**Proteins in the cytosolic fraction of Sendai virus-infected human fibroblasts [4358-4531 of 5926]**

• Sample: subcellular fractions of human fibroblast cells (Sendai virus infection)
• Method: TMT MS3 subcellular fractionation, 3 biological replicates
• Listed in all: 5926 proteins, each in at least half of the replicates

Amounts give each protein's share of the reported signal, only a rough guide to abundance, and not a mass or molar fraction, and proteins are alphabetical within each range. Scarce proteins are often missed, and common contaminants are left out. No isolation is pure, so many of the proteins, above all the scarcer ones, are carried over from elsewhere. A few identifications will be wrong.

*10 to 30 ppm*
ABCB7: usual location: mitochondrion; ACAP3; ACSF2: usual location: mitochondrion; AHDC1: usual location: nucleus and chromosome; AK3: usual location: mitochondrion; AKAP17A: usual location: nucleus; ALKBH5: usual location: nucleus; ANAPC2.
ANKRD13D: usual location: cell membrane and late endosome; AP1S2: usual location: Golgi and cytoplasmic vesicle membrane; ARMC10: usual location: endoplasmic reticulum and mitochondrion; ARRB2: usual location: cytoplasm and nucleus; BIRC5: usual location: cytoplasm and nucleus; BLOC1S2: usual location: cytoplasm and cytoskeleton; C19orf25; C3: usual location: secreted and cell surface.
C4orf46: usual location: cytoplasm; C8orf82; CCDC57: usual location: cytoplasm and cytoskeleton; CCDC9B; CCN3: usual location: secreted and cytoplasm; CDC42EP2: usual location: endomembrane system and cytoplasm; CDKN1A: usual location: cytoplasm and nucleus; CENPB: usual location: nucleus and chromosome.
CEP63: usual location: cytoplasm and cytoskeleton; CEP76: usual location: cytoplasm and cytoskeleton; CHAC2: usual location: cytoplasm and cytosol; CHD9: usual location: cytoplasm and nucleus; CHPF2: usual location: Golgi; CLEC11A: usual location: cytoplasm and secreted; CLMP: usual location: cell junction and tight junction; CLPP: usual location: mitochondrion.
CNPY4: usual location: secreted; CNTRL: usual location: cytoplasm and cytoskeleton; CORO2B: usual location: cytoplasm and cytoskeleton; CRADD: usual location: cytoplasm and nucleus; CYB5R4: usual location: endoplasmic reticulum; CYP20A1: usual location: membrane; DCBLD1: usual location: membrane; DGCR8: usual location: nucleus and nucleolus.
DIABLO: usual location: mitochondrion and cytoplasm; DMXL2: usual location: cytoplasmic vesicle and secretory vesicle; DNAJC1: usual location: endoplasmic reticulum and nucleus; DPH1: usual location: nucleus and cytoplasm; DPP7: usual location: lysosome and cytoplasmic vesicle; DSN1: usual location: nucleus and chromosome; EXT1: usual location: Golgi and endoplasmic reticulum; F10: usual location: secreted.
FNIP1: usual location: lysosome and cytoplasm; FUCA1: usual location: lysosome; FUCA2: usual location: secreted; GALNT10: usual location: Golgi; GAS2L1: usual location: cytoplasm and cytoskeleton; GM2A: usual location: lysosome; GMIP; GPN1: usual location: cytoplasm and nucleus.
GRK6: usual location: membrane; GTF3C2: usual location: nucleus; HDDC3; HSD17B11: usual location: endoplasmic reticulum and lipid droplet; HTRA2: usual location: mitochondrion and endoplasmic reticulum; IFT122: usual location: cell projection and cilium; INSR: usual location: cell membrane and late endosome; ITPKC: usual location: nucleus and cytoplasm.
KAT8: usual location: nucleus and chromosome; KATNIP: usual location: cytoplasm and cytoskeleton; KDM1B: usual location: nucleus and chromosome; KIF18A: usual location: cell projection and ruffle; KLHL42: usual location: cytoplasm and cytoskeleton; LOXL1: usual location: secreted and extracellular space; MANBA: usual location: lysosome; MARF1: usual location: peroxisome.
MCEE: usual location: mitochondrion; MED16: usual location: nucleus; MED17: usual location: nucleus; MED27: usual location: nucleus; METTL9: usual location: endoplasmic reticulum and mitochondrion; MIS18BP1: usual location: nucleus and chromosome; MLF2: usual location: cytoplasm and nucleus; MROH1: usual location: lysosome.
MRPL16: usual location: mitochondrion; MRPL58: usual location: mitochondrion; MRPS23: usual location: mitochondrion; MRPS27: usual location: cytoplasm and mitochondrion; NAA30: usual location: cytoplasm and nucleus; NCOA6: usual location: nucleus; NCSTN: usual location: membrane and cytoplasmic vesicle membrane; NDUFAF5: usual location: mitochondrion.
NDUFB10: usual location: mitochondrion; NDUFB9: usual location: mitochondrion; NEURL4: usual location: cytoplasm and cytoskeleton; NFATC3: usual location: cytoplasm and nucleus; NHSL3; ORC2: usual location: nucleus; OSBP2: usual location: membrane and cytoplasmic vesicle; PCBD2.
PDZD8: usual location: endoplasmic reticulum; PEX1: usual location: cytoplasm and cytosol; PHF6: usual location: nucleus and nucleolus; PIP4K2A: usual location: cell membrane and nucleus; PLA2G15: usual location: lysosome and secreted; PLCH1: usual location: cytoplasm and membrane; PLD3: usual location: endoplasmic reticulum and lysosome; PLEKHM1: usual location: autolysosome membrane and endosome membrane.
PLIN2: usual location: membrane and lipid droplet; PMF1: usual location: nucleus and chromosome; PNISR: usual location: nucleus; PNMA2: usual location: nucleus and nucleolus; POMGNT1: usual location: Golgi; PPP3R2: usual location: mitochondrion; PPP4C: usual location: cytoplasm and nucleus; PRIMPOL: usual location: nucleus and mitochondrion.
PRMT9: usual location: cytoplasm; PRUNE1: usual location: cytoplasm and nucleus; PTPN21: usual location: cytoplasm and cytoskeleton; PTPRM: usual location: cell membrane; RAB11FIP2: usual location: cell projection and phagocytic cup; RAB24: usual location: cytoplasm and cytosol; RAP2C: usual location: cytoplasm and recycling endosome membrane; RASSF8.
RECK: usual location: cell membrane; REEP4: usual location: endoplasmic reticulum; RGS3: usual location: cytoplasm and nucleus; RMDN2: usual location: membrane and cytoplasm; RMI1: usual location: nucleus; RPAIN: usual location: cytoplasm and nucleus; RPL26: usual location: cytoplasm; RPS29: usual location: cytoplasm and cytosol.
RRAS2: usual location: cell membrane and Golgi; RSBN1: usual location: nucleus; SCAPER: usual location: endoplasmic reticulum and nucleus; SDF2: usual location: secreted; SEC11A: usual location: endoplasmic reticulum; SEMA7A: usual location: cell membrane; SENP7: usual location: cytoplasm; SETD1A: usual location: nucleus and chromosome.
SF3B5: usual location: nucleus; SGPP1: usual location: endoplasmic reticulum and cell membrane; SLX9: usual location: nucleus and nucleolus; SMAD5: usual location: cytoplasm and nucleus; SNRNP27: usual location: nucleus; SNX14: usual location: lysosome and late endosome membrane; SNX21: usual location: cytoplasmic vesicle membrane and early endosome membrane; SPICE1: usual location: cytoplasm and cytoskeleton.
SRBD1; STX6: usual location: Golgi and recycling endosome membrane; SYNJ2BP: usual location: mitochondrion; SYNPO2: usual location: nucleus and cytoplasm; SYPL1: usual location: cytoplasmic vesicle membrane and melanosome; TAF6L: usual location: nucleus; TEPSIN: usual location: Golgi and cytoplasmic vesicle; TEX30.
TGFBR2: usual location: cell membrane and membrane raft; TIMM50: usual location: mitochondrion and nucleus; TOMM20: usual location: mitochondrion; TOR1A: usual location: endoplasmic reticulum and nucleus; TPRG1L: usual location: cytoplasmic vesicle and secretory vesicle; TRAPPC2L: usual location: cytoplasm and perinuclear region; TRHDE: usual location: membrane; TUBGCP4: usual location: cytoplasm and cytoskeleton.
TUBGCP6: usual location: cytoplasm and cytoskeleton; TWSG1: usual location: secreted; UIMC1: usual location: nucleus; UPF3A: usual location: nucleus and cytoplasm; USP33: usual location: cytoplasm and perinuclear region; WAC: usual location: nucleus; WASF1: usual location: cytoplasm and cytoskeleton; WDR18: usual location: nucleus and nucleolus.
WLS: usual location: Golgi and cytoplasmic vesicle membrane; WWP2: usual location: nucleus; XXYLT1: usual location: endoplasmic reticulum; ZCCHC3: usual location: cytoplasm; ZCCHC4: usual location: nucleus and nucleolus; ZFP91: usual location: nucleus.